## SCO2407 (Aldose 1-epimerase), Streptomyces coelicolor

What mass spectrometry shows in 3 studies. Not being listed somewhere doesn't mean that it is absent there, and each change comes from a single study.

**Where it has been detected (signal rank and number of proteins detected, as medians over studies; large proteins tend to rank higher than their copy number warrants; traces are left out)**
* cultured cells  rank 650 of 1900 (2 studies, 580 to 710)

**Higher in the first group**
* strain 2H1I vs wild type, in Streptomyces coelicolor colonies grown on SFM agar: 7.4-fold (n=3)
* strain 9H1A vs wild type, in Streptomyces coelicolor colonies grown on SFM agar: 2-fold (n=3)